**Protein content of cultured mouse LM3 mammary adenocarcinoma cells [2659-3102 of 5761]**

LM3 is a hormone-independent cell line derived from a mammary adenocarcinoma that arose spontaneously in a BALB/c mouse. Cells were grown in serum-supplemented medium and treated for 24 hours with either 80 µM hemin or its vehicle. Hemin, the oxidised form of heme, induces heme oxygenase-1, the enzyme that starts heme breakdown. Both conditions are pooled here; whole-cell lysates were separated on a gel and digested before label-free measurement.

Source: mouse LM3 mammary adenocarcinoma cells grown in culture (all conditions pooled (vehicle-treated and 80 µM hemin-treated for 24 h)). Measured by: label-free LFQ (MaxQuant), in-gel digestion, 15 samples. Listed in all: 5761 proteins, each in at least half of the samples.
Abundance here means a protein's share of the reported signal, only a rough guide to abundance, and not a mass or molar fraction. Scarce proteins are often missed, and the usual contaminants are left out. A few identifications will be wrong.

| Rank | Symbol | Amount (ppm) | Seen in |
| --- | --- | --- | --- |
| 2659 | Slc1a4 | 28 | 15/15 |
| 2660 | Wnk1 | 28 | 15/15 |
| 2661 | Htt | 28 | 15/15 |
| 2662 | Lima1 | 28 | 15/15 |
| 2663 | Rragc/Rragd | 28 | 15/15 |
| 2664 | Mtnd5 | 27 | 15/15 |
| 2665 | Nelfa | 27 | 15/15 |
| 2666 | Ak3 | 27 | 15/15 |
| 2667 | Trmt10c | 27 | 15/15 |
| 2668 | Stk24 | 27 | 15/15 |
| 2669 | Ppp2r5a | 27 | 15/15 |
| 2670 | Dtd1 | 27 | 15/15 |
| 2671 | Scaf8 | 27 | 15/15 |
| 2672 | Foxk1 | 27 | 15/15 |
| 2673 | Ndc1 | 27 | 15/15 |
| 2674 | Ankrd50 | 27 | 15/15 |
| 2675 | Sh3glb2 | 27 | 15/15 |
| 2676 | Slc25a20 | 27 | 15/15 |
| 2677 | Plcd1 | 27 | 15/15 |
| 2678 | Cbl | 27 | 15/15 |
| 2679 | Cdk9 | 27 | 15/15 |
| 2680 | Them6 | 27 | 15/15 |
| 2681 | Commd9 | 27 | 15/15 |
| 2682 | Spcs1 | 27 | 15/15 |
| 2683 | Sdf2 | 27 | 15/15 |
| 2684 | Minpp1 | 27 | 15/15 |
| 2685 | Cdipt | 27 | 15/15 |
| 2686 | Cwc22 | 27 | 15/15 |
| 2687 | Cmss1 | 27 | 15/15 |
| 2688 | Ccdc86 | 27 | 15/15 |
| 2689 | Slc4a7 | 27 | 15/15 |
| 2690 | Mrpl50 | 27 | 15/15 |
| 2691 | Clptm1 | 27 | 15/15 |
| 2692 | Trmt1l | 27 | 15/15 |
| 2693 | Thoc6 | 27 | 15/15 |
| 2694 | Urb2 | 27 | 15/15 |
| 2695 | Dnajb6 | 27 | 15/15 |
| 2696 | Ppp4c | 27 | 15/15 |
| 2697 | Rabgap1 | 27 | 15/15 |
| 2698 | Anapc5 | 27 | 15/15 |
| 2699 | Sdhc | 27 | 15/15 |
| 2700 | Mrrf | 27 | 15/15 |
| 2701 | Pak1 | 27 | 15/15 |
| 2702 | Rpa2 | 27 | 15/15 |
| 2703 | Dtx3l | 27 | 15/15 |
| 2704 | Hdac6 | 27 | 15/15 |
| 2705 | Abcb10 | 27 | 15/15 |
| 2706 | Mrpl27 | 27 | 15/15 |
| 2707 | Hm13 | 27 | 15/15 |
| 2708 | Rab9a | 27 | 15/15 |
| 2709 | Mrtfb | 27 | 15/15 |
| 2710 | Setd7 | 27 | 15/15 |
| 2711 | Cda | 27 | 15/15 |
| 2712 | Exoc8 | 27 | 15/15 |
| 2713 | Ccnk | 26 | 15/15 |
| 2714 | Akap1 | 26 | 15/15 |
| 2715 | Eps8 | 26 | 15/15 |
| 2716 | Rabggta | 26 | 15/15 |
| 2717 | Cwc27 | 26 | 15/15 |
| 2718 | Mtch1 | 26 | 15/15 |
| 2719 | Mlkl | 26 | 15/15 |
| 2720 | Frmd8 | 26 | 15/15 |
| 2721 | Ppfia1 | 26 | 15/15 |
| 2722 | Chmp3 | 26 | 15/15 |
| 2723 | Pak4 | 26 | 15/15 |
| 2724 | Rab34 | 26 | 15/15 |
| 2725 | Rars2 | 26 | 15/15 |
| 2726 | Crot | 26 | 15/15 |
| 2727 | Sirt2 | 26 | 15/15 |
| 2728 | Ccdc6 | 26 | 15/15 |
| 2729 | Padi4 | 26 | 15/15 |
| 2730 | Smap1 | 26 | 15/15 |
| 2731 | Cnot2 | 26 | 15/15 |
| 2732 | Hectd1 | 26 | 15/15 |
| 2733 | Bicd2 | 26 | 15/15 |
| 2734 | Wasl | 26 | 15/15 |
| 2735 | Prkag1 | 26 | 15/15 |
| 2736 | Tomm20 | 26 | 15/15 |
| 2737 | Arhgap17 | 26 | 15/15 |
| 2738 | Coq6 | 26 | 15/15 |
| 2739 | Exosc8 | 26 | 15/15 |
| 2740 | Ctsh | 26 | 15/15 |
| 2741 | Znf512 | 26 | 15/15 |
| 2742 | Cdc40 | 26 | 15/15 |
| 2743 | Wdr55 | 26 | 15/15 |
| 2744 | Cpd | 26 | 15/15 |
| 2745 | Pacsin3 | 26 | 15/15 |
| 2746 | Mrps10 | 26 | 15/15 |
| 2747 | Smndc1 | 26 | 15/15 |
| 2748 | Eif4e2 | 26 | 15/15 |
| 2749 | Ddx51 | 26 | 15/15 |
| 2750 | Acsf3 | 25 | 15/15 |
| 2751 | Crnkl1 | 25 | 15/15 |
| 2752 | Smarcb1 | 25 | 15/15 |
| 2753 | Elp4 | 25 | 15/15 |
| 2754 | Leo1 | 25 | 15/15 |
| 2755 | Lars2 | 25 | 15/15 |
| 2756 | Pex5 | 25 | 15/15 |
| 2757 | Knop1 | 25 | 15/15 |
| 2758 | Timm8a1/Timm8a2 | 25 | 15/15 |
| 2759 | Trmt6 | 25 | 15/15 |
| 2760 | Srbd1 | 25 | 15/15 |
| 2761 | Dock1 | 25 | 15/15 |
| 2762 | Trmt2a | 25 | 15/15 |
| 2763 | Toe1 | 25 | 15/15 |
| 2764 | Dohh | 25 | 15/15 |
| 2765 | Map2 | 25 | 15/15 |
| 2766 | Nelfcd | 25 | 15/15 |
| 2767 | Mpp7 | 25 | 15/15 |
| 2768 | Timm17b | 25 | 15/15 |
| 2769 | Ifrd1 | 25 | 15/15 |
| 2770 | Cox7c | 25 | 15/15 |
| 2771 | Llgl2 | 25 | 15/15 |
| 2772 | Cadm1 | 25 | 15/15 |
| 2773 | Rala | 25 | 15/15 |
| 2774 | Chd1 | 25 | 15/15 |
| 2775 | Tango2 | 25 | 14/15 |
| 2776 | Parp9 | 25 | 15/15 |
| 2777 | Bnip1 | 25 | 15/15 |
| 2778 | Stk10 | 25 | 15/15 |
| 2779 | Inf2 | 25 | 15/15 |
| 2780 | Pgm3 | 25 | 15/15 |
| 2781 | Hspbp1 | 25 | 15/15 |
| 2782 | Hexa | 25 | 15/15 |
| 2783 | Plekha2 | 25 | 15/15 |
| 2784 | Ppp1r10 | 25 | 15/15 |
| 2785 | Tanc1 | 25 | 15/15 |
| 2786 | Ppp1r14b | 25 | 15/15 |
| 2787 | Ap3s1 | 25 | 15/15 |
| 2788 | Anks1a | 24 | 15/15 |
| 2789 | Ythdc1 | 24 | 15/15 |
| 2790 | Cep55 | 24 | 15/15 |
| 2791 | Mtpap | 24 | 15/15 |
| 2792 | Cep131 | 24 | 15/15 |
| 2793 | Mmp14 | 24 | 15/15 |
| 2794 | Txnrd2 | 24 | 15/15 |
| 2795 | Scyl1 | 24 | 15/15 |
| 2796 | Mpi | 24 | 15/15 |
| 2797 | Necap2 | 24 | 15/15 |
| 2798 | Wdhd1 | 24 | 15/15 |
| 2799 | Xpo4 | 24 | 15/15 |
| 2800 | Mboat7 | 24 | 15/15 |
| 2801 | Erc1 | 24 | 15/15 |
| 2802 | Chmp2b | 24 | 15/15 |
| 2803 | Nup58 | 24 | 15/15 |
| 2804 | Trmt61a | 24 | 15/15 |
| 2805 | Echdc1 | 24 | 15/15 |
| 2806 | Iws1 | 24 | 15/15 |
| 2807 | Slc12a7 | 24 | 15/15 |
| 2808 | Mcmbp | 24 | 15/15 |
| 2809 | Exosc2 | 24 | 15/15 |
| 2810 | Tbl1x | 24 | 15/15 |
| 2811 | Fam136a | 24 | 15/15 |
| 2812 | Mbd3 | 24 | 15/15 |
| 2813 | Nptn | 24 | 15/15 |
| 2814 | Rhox4a2 | 24 | 15/15 |
| 2815 | Asf1a | 24 | 15/15 |
| 2816 | Ppwd1 | 24 | 15/15 |
| 2817 | Naglu | 24 | 15/15 |
| 2818 | Ggps1 | 24 | 15/15 |
| 2819 | Gtf3c1 | 24 | 15/15 |
| 2820 | Nom1 | 24 | 15/15 |
| 2821 | Bst2 | 24 | 15/15 |
| 2822 | Ntmt1 | 24 | 15/15 |
| 2823 | Snrpc | 24 | 15/15 |
| 2824 | Arl6 | 24 | 15/15 |
| 2825 | Exoc2 | 24 | 15/15 |
| 2826 | Ndufs6 | 24 | 15/15 |
| 2827 | Ccdc12 | 24 | 15/15 |
| 2828 | Tom1l2 | 24 | 15/15 |
| 2829 | Necap1 | 24 | 15/15 |
| 2830 | Mrps25 | 24 | 15/15 |
| 2831 | Wdr33 | 24 | 15/15 |
| 2832 | Pdp2 | 24 | 15/15 |
| 2833 | Galnt2 | 23 | 15/15 |
| 2834 | Eml3 | 23 | 15/15 |
| 2835 | Rras2 | 23 | 15/15 |
| 2836 | Fbln2 | 23 | 15/15 |
| 2837 | Lsm14b | 23 | 15/15 |
| 2838 | Rhoc | 23 | 15/15 |
| 2839 | Mapk9 | 23 | 15/15 |
| 2840 | Igf2bp3 | 23 | 15/15 |
| 2841 | Man2b1 | 23 | 15/15 |
| 2842 | Rgl3 | 23 | 15/15 |
| 2843 | Rptor | 23 | 15/15 |
| 2844 | Trim33 | 23 | 15/15 |
| 2845 | Vps28 | 23 | 15/15 |
| 2846 | Prcc | 23 | 15/15 |
| 2847 | Eif2ak2 | 23 | 15/15 |
| 2848 | Cetn2 | 23 | 15/15 |
| 2849 | Myh11 | 23 | 15/15 |
| 2850 | Hsd17b8 | 23 | 15/15 |
| 2851 | Camk1 | 23 | 15/15 |
| 2852 | Kirrel1 | 23 | 15/15 |
| 2853 | Lsm7 | 23 | 15/15 |
| 2854 | Mrpl24 | 23 | 15/15 |
| 2855 | Aldh16a1 | 23 | 15/15 |
| 2856 | Cnot10 | 23 | 15/15 |
| 2857 | Lcmt2 | 23 | 9/15 |
| 2858 | Shc1 | 23 | 15/15 |
| 2859 | Pcdh1 | 23 | 15/15 |
| 2860 | Ugt1a7 | 23 | 15/15 |
| 2861 | Mtfr1l | 23 | 15/15 |
| 2862 | Gmppb | 23 | 15/15 |
| 2863 | Pfdn6 | 23 | 15/15 |
| 2864 | Kif11 | 23 | 15/15 |
| 2865 | Prodh | 23 | 15/15 |
| 2866 | Exosc3 | 23 | 15/15 |
| 2867 | Vps50 | 23 | 15/15 |
| 2868 | Hpf1 | 23 | 15/15 |
| 2869 | Thyn1 | 23 | 15/15 |
| 2870 | Uck2 | 23 | 15/15 |
| 2871 | Hectd4 | 23 | 15/15 |
| 2872 | Tbc1d10a | 23 | 15/15 |
| 2873 | Pip4k2c | 23 | 15/15 |
| 2874 | Prkacb | 23 | 15/15 |
| 2875 | Mrpl47 | 23 | 15/15 |
| 2876 | Ssu72 | 23 | 14/15 |
| 2877 | Polr2j | 23 | 15/15 |
| 2878 | Pi4ka | 23 | 15/15 |
| 2879 | Epm2aip1 | 23 | 15/15 |
| 2880 | Cc2d1b | 23 | 15/15 |
| 2881 | Fhl2 | 23 | 15/15 |
| 2882 | Cnot7 | 23 | 15/15 |
| 2883 | Kyat3 | 23 | 15/15 |
| 2884 | Ntpcr | 23 | 15/15 |
| 2885 | Hmgn5 | 23 | 15/15 |
| 2886 | Akr1c18 | 23 | 15/15 |
| 2887 | Nol8 | 23 | 15/15 |
| 2888 | Snap47 | 23 | 15/15 |
| 2889 | Tollip | 23 | 15/15 |
| 2890 | Rbpj | 23 | 15/15 |
| 2891 | Fsaf1 | 23 | 15/15 |
| 2892 | Znf280c | 23 | 15/15 |
| 2893 | Ears2 | 23 | 15/15 |
| 2894 | Phax | 23 | 15/15 |
| 2895 | Adss1 | 23 | 15/15 |
| 2896 | Pold1 | 23 | 15/15 |
| 2897 | Acyp1 | 23 | 15/15 |
| 2898 | Fcho2 | 23 | 15/15 |
| 2899 | Gid8 | 23 | 15/15 |
| 2900 | Gna13 | 23 | 15/15 |
| 2901 | Dvl2 | 23 | 15/15 |
| 2902 | Ptgr3 | 23 | 15/15 |
| 2903 | Vps4a | 23 | 15/15 |
| 2904 | H6pd | 23 | 15/15 |
| 2905 | Aldh6a1 | 22 | 15/15 |
| 2906 | Dhrsx | 22 | 15/15 |
| 2907 | Arhgef5 | 22 | 15/15 |
| 2908 | Pcca | 22 | 15/15 |
| 2909 | Dicer1 | 22 | 15/15 |
| 2910 | Tubgcp3 | 22 | 15/15 |
| 2911 | Nck1 | 22 | 15/15 |
| 2912 | Kat7 | 22 | 15/15 |
| 2913 | Smarcad1 | 22 | 15/15 |
| 2914 | Inpp1 | 22 | 15/15 |
| 2915 | Aars2 | 22 | 15/15 |
| 2916 | Dnajc5 | 22 | 15/15 |
| 2917 | Wdr26 | 22 | 15/15 |
| 2918 | Pom121 | 22 | 15/15 |
| 2919 | Mcam | 22 | 15/15 |
| 2920 | Dnaaf10 | 22 | 15/15 |
| 2921 | Serpinb5 | 22 | 15/15 |
| 2922 | Garre1 | 22 | 13/15 |
| 2923 | Clasp2 | 22 | 15/15 |
| 2924 | Ifih1 | 22 | 15/15 |
| 2925 | Srfbp1 | 22 | 15/15 |
| 2926 | Sqor | 22 | 15/15 |
| 2927 | Ctbp2 | 22 | 15/15 |
| 2928 | Atp5pf | 22 | 15/15 |
| 2929 | Sema3c | 22 | 13/15 |
| 2930 | Ndufa7 | 22 | 15/15 |
| 2931 | Mad1l1 | 22 | 15/15 |
| 2932 | Pdpk1 | 22 | 15/15 |
| 2933 | Pkn1 | 22 | 15/15 |
| 2934 | Slc7a1 | 22 | 15/15 |
| 2935 | Ercc6l | 22 | 15/15 |
| 2936 | Fkbp15 | 22 | 15/15 |
| 2937 | Actr10 | 22 | 15/15 |
| 2938 | Polr1b | 22 | 15/15 |
| 2939 | Ube2h | 22 | 15/15 |
| 2940 | Fmo1 | 22 | 15/15 |
| 2941 | Cdk18 | 22 | 15/15 |
| 2942 | Rps19bp1 | 22 | 15/15 |
| 2943 | B2m | 22 | 15/15 |
| 2944 | Cybc1 | 22 | 15/15 |
| 2945 | Bst1 | 22 | 15/15 |
| 2946 | Fkbp5 | 22 | 15/15 |
| 2947 | Ddx50 | 22 | 15/15 |
| 2948 | Stam2 | 22 | 15/15 |
| 2949 | Tor2a | 22 | 15/15 |
| 2950 | Polr2m | 22 | 15/15 |
| 2951 | Stn1 | 22 | 15/15 |
| 2952 | Mepce | 22 | 15/15 |
| 2953 | Vps35l | 22 | 15/15 |
| 2954 | Usp3 | 22 | 15/15 |
| 2955 | Ube4a | 22 | 15/15 |
| 2956 | Sel1l | 22 | 15/15 |
| 2957 | Rnf114 | 22 | 15/15 |
| 2958 | Cdc16 | 22 | 15/15 |
| 2959 | Ep400 | 22 | 15/15 |
| 2960 | Ptp4a1 | 22 | 15/15 |
| 2961 | Trappc8 | 21 | 15/15 |
| 2962 | Hax1 | 21 | 15/15 |
| 2963 | Llgl1 | 21 | 15/15 |
| 2964 | Ogfod1 | 21 | 15/15 |
| 2965 | Actbl2 | 21 | 15/15 |
| 2966 | Ndufb11 | 21 | 15/15 |
| 2967 | Luc7l | 21 | 15/15 |
| 2968 | Mafg | 21 | 15/15 |
| 2969 | Mrps11 | 21 | 15/15 |
| 2970 | Uba5 | 21 | 15/15 |
| 2971 | Adarb1 | 21 | 15/15 |
| 2972 | Exosc7 | 21 | 15/15 |
| 2973 | Arid1a | 21 | 15/15 |
| 2974 | Mars2 | 21 | 15/15 |
| 2975 | Pald1 | 21 | 15/15 |
| 2976 | Mob4 | 21 | 15/15 |
| 2977 | Mapre3 | 21 | 15/15 |
| 2978 | Nudt16l1 | 21 | 15/15 |
| 2979 | Sbno1 | 21 | 15/15 |
| 2980 | Kif4 | 21 | 15/15 |
| 2981 | Utp11 | 21 | 15/15 |
| 2982 | Chchd2 | 21 | 15/15 |
| 2983 | Ergic3 | 21 | 15/15 |
| 2984 | Exoc3 | 21 | 15/15 |
| 2985 | Slc12a9 | 21 | 15/15 |
| 2986 | Ifrd2 | 21 | 15/15 |
| 2987 | Nf2 | 21 | 15/15 |
| 2988 | Ubl7 | 21 | 15/15 |
| 2989 | Pef1 | 21 | 15/15 |
| 2990 | Ca12 | 21 | 15/15 |
| 2991 | Sdcbp | 21 | 15/15 |
| 2992 | Stxbp3 | 21 | 15/15 |
| 2993 | Prpf38a | 21 | 15/15 |
| 2994 | Sco2 | 21 | 15/15 |
| 2995 | Junb | 21 | 15/15 |
| 2996 | Cnpy4 | 21 | 15/15 |
| 2997 | Med1 | 21 | 15/15 |
| 2998 | Mtif2 | 21 | 15/15 |
| 2999 | Nt5dc3 | 21 | 15/15 |
| 3000 | Nenf | 21 | 15/15 |
| 3001 | Anapc7 | 21 | 15/15 |
| 3002 | Lamb3 | 21 | 15/15 |
| 3003 | Akt1 | 21 | 15/15 |
| 3004 | Kifc5b | 21 | 15/15 |
| 3005 | Bptf | 21 | 15/15 |
| 3006 | Lrrk1 | 21 | 15/15 |
| 3007 | Xpnpep3 | 21 | 15/15 |
| 3008 | Rhot1 | 21 | 15/15 |
| 3009 | Rtf1 | 21 | 15/15 |
| 3010 | Cdc42bpg | 21 | 15/15 |
| 3011 | Cuta | 21 | 15/15 |
| 3012 | Hmgcl | 21 | 15/15 |
| 3013 | Marcks | 21 | 15/15 |
| 3014 | Zfp512b | 21 | 14/15 |
| 3015 | Washc1 | 21 | 15/15 |
| 3016 | Mrm3 | 21 | 15/15 |
| 3017 | Safb2 | 21 | 15/15 |
| 3018 | Gbp1 | 21 | 15/15 |
| 3019 | Phldb2 | 21 | 15/15 |
| 3020 | Pex6 | 21 | 15/15 |
| 3021 | Dpf2 | 21 | 15/15 |
| 3022 | Stambpl1 | 21 | 15/15 |
| 3023 | Add3 | 21 | 15/15 |
| 3024 | Tbc1d5 | 21 | 15/15 |
| 3025 | Acad8 | 21 | 15/15 |
| 3026 | Nek7 | 21 | 15/15 |
| 3027 | Oxnad1 | 20 | 15/15 |
| 3028 | Gnpda1 | 20 | 15/15 |
| 3029 | Pofut1 | 20 | 15/15 |
| 3030 | Lzic | 20 | 15/15 |
| 3031 | Inppl1 | 20 | 15/15 |
| 3032 | Q91V76 | 20 | 15/15 |
| 3033 | Ltv1 | 20 | 15/15 |
| 3034 | Cfap36 | 20 | 15/15 |
| 3035 | Nudt9 | 20 | 15/15 |
| 3036 | Txndc9 | 20 | 15/15 |
| 3037 | Golt1b | 20 | 15/15 |
| 3038 | Ano10 | 20 | 15/15 |
| 3039 | Spg7 | 20 | 15/15 |
| 3040 | Nherf2 | 20 | 15/15 |
| 3041 | Spryd4 | 20 | 15/15 |
| 3042 | Tm9sf4 | 20 | 15/15 |
| 3043 | Prkrip1 | 20 | 15/15 |
| 3044 | Pmvk | 20 | 15/15 |
| 3045 | Atp6v1f | 20 | 15/15 |
| 3046 | Slx9 | 20 | 15/15 |
| 3047 | Cdcp1 | 20 | 15/15 |
| 3048 | Ppox | 20 | 15/15 |
| 3049 | Pdcl3 | 20 | 15/15 |
| 3050 | Armc1 | 20 | 15/15 |
| 3051 | Ulk1 | 20 | 13/15 |
| 3052 | Nudt14 | 20 | 15/15 |
| 3053 | Arhgap27 | 20 | 15/15 |
| 3054 | Mrpl43 | 20 | 15/15 |
| 3055 | Prr12 | 20 | 15/15 |
| 3056 | Auh | 20 | 15/15 |
| 3057 | Phip | 20 | 15/15 |
| 3058 | Srp9 | 20 | 15/15 |
| 3059 | Dennd4c | 20 | 15/15 |
| 3060 | Golga2 | 20 | 15/15 |
| 3061 | Rictor | 20 | 15/15 |
| 3062 | Mal2 | 20 | 15/15 |
| 3063 | Rpp40 | 20 | 15/15 |
| 3064 | Irgm1 | 20 | 15/15 |
| 3065 | Stub1 | 20 | 15/15 |
| 3066 | Dars2 | 20 | 15/15 |
| 3067 | Srcap | 20 | 14/15 |
| 3068 | Ccdc93 | 20 | 15/15 |
| 3069 | Tapbpl | 20 | 15/15 |
| 3070 | Pbk | 20 | 15/15 |
| 3071 | Map4k4 | 20 | 15/15 |
| 3072 | Ndufb8 | 20 | 15/15 |
| 3073 | Med23 | 20 | 15/15 |
| 3074 | Psmd10 | 20 | 15/15 |
| 3075 | Prrc1 | 20 | 15/15 |
| 3076 | Mark3 | 19 | 15/15 |
| 3077 | Ctcf | 19 | 15/15 |
| 3078 | Rdh13 | 19 | 15/15 |
| 3079 | Mycbp | 19 | 15/15 |
| 3080 | Mrps16 | 19 | 15/15 |
| 3081 | Dhrs4 | 19 | 15/15 |
| 3082 | Impa2 | 19 | 15/15 |
| 3083 | Pard3 | 19 | 15/15 |
| 3084 | Irf2bp1 | 19 | 15/15 |
| 3085 | Gmppa | 19 | 15/15 |
| 3086 | Abr | 19 | 15/15 |
| 3087 | Tlk2 | 19 | 15/15 |
| 3088 | Plgrkt | 19 | 15/15 |
| 3089 | Lamc1 | 19 | 15/15 |
| 3090 | Ufsp2 | 19 | 15/15 |
| 3091 | Epha2 | 19 | 15/15 |
| 3092 | Snf8 | 19 | 15/15 |
| 3093 | Adprs | 19 | 15/15 |
| 3094 | Rbbp5 | 19 | 15/15 |
| 3095 | Tex2 | 19 | 15/15 |
| 3096 | Plod1 | 19 | 15/15 |
| 3097 | Riox2 | 19 | 15/15 |
| 3098 | Osbpl11 | 19 | 15/15 |
| 3099 | Mrpl2 | 19 | 15/15 |
| 3100 | Emc4 | 19 | 15/15 |
| 3101 | Patj | 19 | 15/15 |
| 3102 | Nqo1 | 19 | 15/15 |